**C2cd2l (C2CD2-like) in Rattus norvegicus**

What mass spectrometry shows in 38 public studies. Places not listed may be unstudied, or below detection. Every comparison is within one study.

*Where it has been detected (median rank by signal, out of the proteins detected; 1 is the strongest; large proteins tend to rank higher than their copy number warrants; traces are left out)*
- blood — #170 of 1400 (1 study)
- medial amygdala — #670 of 4500 (1 study)
- nucleus accumbens — #1000 of 5900 (2 studies, 880 to 1200)
- medial prefrontal cortex — #950 of 4500 (1 study)
- neocortex — #1100 of 3300 (1 study)
- cerebral cortex — #1300 of 3900 (1 study)
- hippocampus — #1400 of 4200 (10 studies, middle half 1200 to 1600)
- brain — #1400 of 3900 (3 studies, 1200 to 1500)
- kidney tubules — #1800 of 5900 (1 study)
- glomerulus — #1900 of 6200 (1 study)
- cortical neurons — #1900 of 4700 (1 study)
- kidney — #2500 of 7600 (2 studies, 2200 to 2800)
- frontal cortex — #2300 of 5800 (2 studies, 2000 to 2700)
- cerebellum molecular layer — #2300 of 5100 (1 study)
- liver — #2600 of 5600 (2 studies, 2200 to 2900)
- neurointermediate lobe of pituitary — #3000 of 7400 (2 studies, 2500 to 3600)
- cerebellar white matter — #2600 of 4900 (1 study)
- NR8383 cells — #2900 of 6000 (1 study)
- INS-1E cells — #4300 of 10000 (1 study)
- submandibular gland — #3200 of 4700 (1 study)
- cardiomyocytes — #3500 of 5500 (1 study)
- spinal cord — #3900 of 6700 (2 studies, 3600 to 4300)

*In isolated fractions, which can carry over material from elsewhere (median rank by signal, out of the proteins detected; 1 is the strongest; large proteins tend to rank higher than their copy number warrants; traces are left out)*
- hippocampus, synaptoneurosomes — #540 of 3800 (1 study)
- brain, synaptic vesicles — #550 of 3200 (1 study)
- striatum, membranes — #520 of 2400 (1 study)
- hippocampus, synaptosomes — #600 of 2100 (1 study)
- L6 myoblasts, membranes — #1400 of 6200 (1 study)
- INS-1E cells, membranes — #2600 of 9300 (1 study)
- INS-1E cells, nucleus — #2600 of 9300 (1 study)

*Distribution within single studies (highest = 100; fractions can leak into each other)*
- fractions of INS-1E cells: nucleus 100, membranes 98, whole 45

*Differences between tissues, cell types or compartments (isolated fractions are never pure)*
- membrane fraction vs total lysate [Rattus norvegicus INS-1E cells]: 1.8-fold higher (n=3)
- nucleus vs total lysate [Rattus norvegicus INS-1E cells]: 2.1-fold higher (n=3)

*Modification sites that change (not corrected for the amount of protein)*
- S470 phosphorylation (Q5U2P5): DNP vs untreated [differentiated rat L6 myotubes]: quantified only in DNP (n=4)
- S470 phosphorylation (Q5U2P5): aripiprazole vs untreated [differentiated rat L6 myotubes]: quantified only in aripiprazole (n=4)
- S674 phosphorylation (Q5U2P5): DNP vs untreated [differentiated rat L6 myotubes]: 2.6-fold lower (n=4)
- S674 phosphorylation (Q5U2P5): hyperosmotic stress vs untreated [differentiated rat L6 myotubes]: 7.4-fold higher (n=3)
- T672 phosphorylation (Q5U2P5): DNP vs untreated [differentiated rat L6 myotubes]: 3-fold lower (n=4)
- T672 phosphorylation (Q5U2P5): aripiprazole vs untreated [differentiated rat L6 myotubes]: 1.8-fold lower (n=4)